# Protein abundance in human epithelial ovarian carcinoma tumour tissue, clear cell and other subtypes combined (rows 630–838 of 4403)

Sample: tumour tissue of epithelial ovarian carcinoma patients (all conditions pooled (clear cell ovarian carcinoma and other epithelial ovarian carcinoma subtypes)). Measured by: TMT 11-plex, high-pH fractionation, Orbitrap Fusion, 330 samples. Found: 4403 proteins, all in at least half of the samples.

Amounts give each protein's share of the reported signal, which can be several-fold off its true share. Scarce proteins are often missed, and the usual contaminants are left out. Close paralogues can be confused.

Laminin subunit alpha-3 (LAMA3): 0.031%; Acylamino-acid-releasing enzyme (APEH): 0.031%; Large ribosomal subunit protein P2 (RPLP2): 0.031%; Myeloperoxidase (MPO): 0.031%; Ras-related C3 botulinum toxin substrate 1 (RAC1): 0.031%; Ras-related protein Rap-1b (RAP1B): 0.031%; Pre-mRNA-processing factor 19 (PRPF19): 0.031%; Asparagine--tRNA ligase, cytoplasmic (NARS1): 0.031%; V-type proton ATPase subunit B, brain isoform (ATP6V1B2): 0.03%.
26S proteasome regulatory subunit 6B (PSMC4): 0.03%; Clathrin light chain A (CLTA): 0.03%; Eukaryotic translation initiation factor 3 subunit B (EIF3B): 0.03%; Talin-2 (TLN2): 0.03%; Pyruvate dehydrogenase E1 component subunit beta, mitochondrial (PDHB): 0.03%; Erlin-2 (ERLIN2): 0.03%; Glutamine--tRNA ligase (QARS1): 0.03%; D-3-phosphoglycerate dehydrogenase (PHGDH): 0.03%; Dynactin subunit 1 (DCTN1): 0.03%.
Kinesin-1 heavy chain (KIF5B): 0.03%; 2',3'-cyclic-nucleotide 3'-phosphodiesterase (CNP): 0.03%; ADP-ribosylation factor 4 (ARF4): 0.03%; Small ribosomal subunit protein eS17 (RPS17): 0.03%; NADPH:adrenodoxin oxidoreductase, mitochondrial (FDXR): 0.03%; Thymidine phosphorylase (TYMP): 0.03%; Cadherin-1 (CDH1): 0.03%; Heterogeneous nuclear ribonucleoprotein D-like (HNRNPDL): 0.03%; Large ribosomal subunit protein uL15 (RPL27A): 0.03%.
3-ketoacyl-CoA thiolase, mitochondrial (ACAA2): 0.03%; Phenylalanine--tRNA ligase beta subunit (FARSB): 0.03%; Methionine--tRNA ligase, cytoplasmic (MARS1): 0.03%; Glucose-6-phosphate 1-dehydrogenase (G6PD): 0.03%; Eukaryotic translation initiation factor 2 subunit 2 (EIF2S2): 0.03%; Cell cycle and apoptosis regulator protein 2 (CCAR2): 0.03%; Histone H1.10 (H1-10): 0.029%; Actin-related protein 2/3 complex subunit 4 (ARPC4): 0.029%; Double-stranded RNA-specific adenosine deaminase (ADAR): 0.029%.
Epidermal growth factor receptor kinase substrate 8-like protein 2 (EPS8L2): 0.029%; Neutrophil defensin 1 (DEFA1): 0.029%; AP-2 complex subunit mu (AP2M1): 0.029%; Constitutive coactivator of PPAR-gamma-like protein 1 (FAM120A): 0.029%; Histone H2A.V (H2AZ2): 0.029%; Beta-hexosaminidase subunit beta (HEXB): 0.029%; Mucin-1 (MUC1): 0.029%; Probable ATP-dependent RNA helicase DDX46 (DDX46): 0.029%; Histone H2B type 3-B (H2BC26): 0.029%, detected in 250 of 330.
Eukaryotic translation initiation factor 2 subunit 3 (EIF2S3): 0.029%; Nucleolar protein 58 (NOP58): 0.029%; Pigment epithelium-derived factor (SERPINF1): 0.029%; Carbonic anhydrase 2 (CA2): 0.029%; Small ribosomal subunit protein uS7 (RPS5): 0.029%; Superoxide dismutase [Cu-Zn] (SOD1): 0.029%; Phosphopentomutase (PGM2): 0.029%; Apolipoprotein A-II (APOA2): 0.029%; Lamina-associated polypeptide 2, isoform alpha (TMPO): 0.029%.
Heat shock protein 105 kDa (HSPH1): 0.028%; S-adenosylmethionine synthase isoform type-2 (MAT2A): 0.028%; Retinol-binding protein 1 (RBP1): 0.028%; FACT complex subunit SPT16 (SUPT16H): 0.028%; Small ribosomal subunit protein eS10 (RPS10): 0.028%; 26S proteasome non-ATPase regulatory subunit 1 (PSMD1): 0.028%; BTB/POZ domain-containing protein KCTD12 (KCTD12): 0.028%; Sorbitol dehydrogenase (SORD): 0.028%; Serine/arginine-rich splicing factor 7 (SRSF7): 0.028%.
Small ribosomal subunit protein eS26 (RPS26): 0.028%; Long-chain-fatty-acid--CoA ligase 1 (ACSL1): 0.028%; Peroxiredoxin-4 (PRDX4): 0.028%; MICOS complex subunit MIC19 (CHCHD3): 0.028%; Proteasome activator complex subunit 2 (PSME2): 0.028%; Succinate--CoA ligase [ADP-forming] subunit beta, mitochondrial (SUCLA2): 0.028%; Threonine--tRNA ligase 1, cytoplasmic (TARS1): 0.027%; Dihydrolipoyllysine-residue acetyltransferase component of pyruvate dehydrogenase complex, mitochondrial (DLAT): 0.027%; Desmin (DES): 0.027%.
Glyoxylate reductase/hydroxypyruvate reductase (GRHPR): 0.027%; Testin (TES): 0.027%; Persulfide dioxygenase ETHE1, mitochondrial (ETHE1): 0.027%; Immunoglobulin heavy variable 3-7 (IGHV3-7): 0.027%; CD9 antigen (CD9): 0.027%; E3 ubiquitin-protein ligase RNF213 (RNF213): 0.027%; Latent-transforming growth factor beta-binding protein 2 (LTBP2): 0.027%; Lysine--tRNA ligase (KARS1): 0.027%; Nascent polypeptide-associated complex subunit alpha (NACA): 0.027%.
Serrate RNA effector molecule homolog (SRRT): 0.027%; Tricarboxylate transport protein, mitochondrial (SLC25A1): 0.027%; Cathepsin G (CTSG): 0.027%; Protein RCC2 (RCC2): 0.027%; Regulator of nonsense transcripts 1 (UPF1): 0.027%; Proliferating cell nuclear antigen (PCNA): 0.027%; Eukaryotic translation initiation factor 4B (EIF4B): 0.027%; HLA class I histocompatibility antigen, A alpha chain (HLA-A): 0.026%; Large ribosomal subunit protein eL22 (RPL22): 0.026%.
cAMP-dependent protein kinase type I-alpha regulatory subunit (PRKAR1A): 0.026%; PDZ and LIM domain protein 1 (PDLIM1): 0.026%; Nuclear ubiquitous casein and cyclin-dependent kinase substrate 1 (NUCKS1): 0.026%; 26S proteasome regulatory subunit 6A (PSMC3): 0.026%; Heat shock-related 70 kDa protein 2 (HSPA2): 0.026%; Stathmin (STMN1): 0.026%; TATA-binding protein-associated factor 2N (TAF15): 0.026%; ADP/ATP translocase 3 (SLC25A6): 0.026%; 26S proteasome regulatory subunit 4 (PSMC1): 0.026%.
Complement component C7 (C7): 0.026%; Stomatin (STOM): 0.026%; Heterogeneous nuclear ribonucleoprotein H3 (HNRNPH3): 0.026%; 26S proteasome non-ATPase regulatory subunit 13 (PSMD13): 0.026%; Apoptotic chromatin condensation inducer in the nucleus (ACIN1): 0.026%; Nuclear pore complex protein Nup93 (NUP93): 0.026%; Putative hydrolase DDAH2 (DDAH2): 0.026%; Plakophilin-3 (PKP3): 0.026%; Thiosulfate sulfurtransferase (TST): 0.026%.
Glyoxalase domain-containing protein 4 (GLOD4): 0.026%; Succinate dehydrogenase [ubiquinone] iron-sulfur subunit, mitochondrial (SDHB): 0.025%; Carbonic anhydrase 1 (CA1): 0.025%; Serum amyloid P-component (APCS): 0.025%; UV excision repair protein RAD23 homolog B (RAD23B): 0.025%; Leucine--tRNA ligase, cytoplasmic (LARS1): 0.025%; Scavenger receptor cysteine-rich type 1 protein M130 (CD163): 0.025%; Lactoylglutathione lyase (GLO1): 0.025%; Destrin (DSTN): 0.025%.
Scinderin (SCIN): 0.025%; 3'(2'),5'-bisphosphate nucleotidase 1 (BPNT1): 0.025%; Eukaryotic initiation factor 4A-III (EIF4A3): 0.025%; 26S proteasome regulatory subunit 10B (PSMC6): 0.025%; Integrin beta-2 (ITGB2): 0.025%; E3 UFM1-protein ligase 1 (UFL1): 0.025%; Mimecan (OGN): 0.025%; Dipeptidyl peptidase 4 (DPP4): 0.025%; Proteasome subunit beta type-1 (PSMB1): 0.025%.
Cytochrome c oxidase subunit 5B, mitochondrial (COX5B): 0.025%; Ras-related protein Rab-14 (RAB14): 0.025%; Alpha-1-acid glycoprotein 1 (ORM1): 0.025%; Desmoglein-2 (DSG2): 0.025%; Elongation factor 1-alpha 2 (EEF1A2): 0.025%; HLA class II histocompatibility antigen, DRB1 beta chain (HLA-DRB1): 0.025%; Small nuclear ribonucleoprotein Sm D2 (SNRPD2): 0.024%; Serine/threonine-protein phosphatase PP1-alpha catalytic subunit (PPP1CA): 0.024%; Plakophilin-2 (PKP2): 0.024%.
Acid ceramidase (ASAH1): 0.024%; Protein DEK (DEK): 0.024%; Dipeptidyl peptidase 3 (DPP3): 0.024%; Collagen alpha-2(V) chain (COL5A2): 0.024%; Copine-3 (CPNE3): 0.024%; RNA-binding protein RO60 (RO60): 0.024%; Laminin subunit alpha-1 (LAMA1): 0.024%; Leucine-rich repeat-containing protein 47 (LRRC47): 0.024%; Large ribosomal subunit protein eL29 (RPL29): 0.024%.
Saccharopine dehydrogenase-like oxidoreductase (SCCPDH): 0.024%; Flavin reductase (NADPH) (BLVRB): 0.024%; Protein AMBP (AMBP): 0.024%; Chromodomain-helicase-DNA-binding protein 4 (CHD4): 0.024%; Caveolae-associated protein 1 (CAVIN1): 0.024%; Lipopolysaccharide-responsive and beige-like anchor protein (LRBA): 0.024%; ATP synthase F(1) complex subunit gamma, mitochondrial (ATP5F1C): 0.024%; Perilipin-3 (PLIN3): 0.024%; Serine/arginine-rich splicing factor 3 (SRSF3): 0.024%.
Peptidyl-prolyl cis-trans isomerase FKBP3 (FKBP3): 0.024%; Cytochrome c oxidase subunit 5A, mitochondrial (COX5A): 0.024%; Pyridoxal kinase (PDXK): 0.024%; Collagen alpha-1(V) chain (COL5A1): 0.024%; Ferritin heavy chain (FTH1): 0.024%; DNA topoisomerase 1 (TOP1): 0.024%; Prolyl 4-hydroxylase subunit alpha-1 (P4HA1): 0.024%; Endoplasmic reticulum-Golgi intermediate compartment protein 1 (ERGIC1): 0.024%; Large ribosomal subunit protein eL36 (RPL36): 0.024%.
Copine-1 (CPNE1): 0.024%; Single-stranded DNA-binding protein, mitochondrial (SSBP1): 0.024%; Glutathione synthetase (GSS): 0.024%; ATPase family AAA domain-containing protein 3A (ATAD3A): 0.024%; Glutathione S-transferase omega-1 (GSTO1): 0.023%; Sulfide:quinone oxidoreductase, mitochondrial (SQOR): 0.023%; Thioredoxin reductase 1, cytoplasmic (TXNRD1): 0.023%; Complement component C6 (C6): 0.023%; Succinate--CoA ligase [ADP/GDP-forming] subunit alpha, mitochondrial (SUCLG1): 0.023%.
Omega-amidase NIT2 (NIT2): 0.023%; ATP synthase peripheral stalk subunit d, mitochondrial (ATP5PD): 0.023%; Regulator of chromosome condensation (RCC1): 0.023%; Palladin (PALLD): 0.023%; Signal transducer and activator of transcription 3 (STAT3): 0.023%; Coactosin-like protein (COTL1): 0.023%; eIF5-mimic protein 2 (BZW1): 0.023%; Mitochondrial adenyl nucleotide antiporter SLC25A24 (SLC25A24): 0.023%; Apoptosis inhibitor 5 (API5): 0.023%.
Calponin-2 (CNN2): 0.023%; Obg-like ATPase 1 (OLA1): 0.023%; Nucleolar RNA helicase 2 (DDX21): 0.023%; Trifunctional purine biosynthetic protein adenosine-3 (GART): 0.023%; Laminin subunit beta-3 (LAMB3): 0.023%; Sorcin (SRI): 0.023%; Dolichyl-diphosphooligosaccharide--protein glycosyltransferase subunit 2 (RPN2): 0.023%; Complement factor I (CFI): 0.023%; Glutathione peroxidase 3 (GPX3): 0.023%.
Structural maintenance of chromosomes protein 1A (SMC1A): 0.023%; AP-2 complex subunit alpha-2 (AP2A2): 0.023%; Transmembrane protein 43 (TMEM43): 0.023%; Fatty acid-binding protein 5 (FABP5): 0.022%; Y-box-binding protein 1 (YBX1): 0.022%; 3-hydroxyisobutyryl-CoA hydrolase, mitochondrial (HIBCH): 0.022%; Calponin-3 (CNN3): 0.022%; Integrin alpha-V (ITGAV): 0.022%; von Willebrand factor (VWF): 0.022%.
Serine--tRNA ligase, cytoplasmic (SARS1): 0.022%; Dynactin subunit 2 (DCTN2): 0.022%; Splicing factor 3A subunit 1 (SF3A1): 0.022%; Tumor protein D54 (TPD52L2): 0.022%; Putative RNA-binding protein Luc7-like 2 (LUC7L2): 0.022%; DNA topoisomerase 2-beta (TOP2B): 0.022%; SAP domain-containing ribonucleoprotein (SARNP): 0.022%; Serine/arginine repetitive matrix protein 2 (SRRM2): 0.022%; FACT complex subunit SSRP1 (SSRP1): 0.022%.
Glutamine amidotransferase-like class 1 domain-containing protein 3B, mitochondrial (GATD3B): 0.022%; Cingulin (CGN): 0.022%.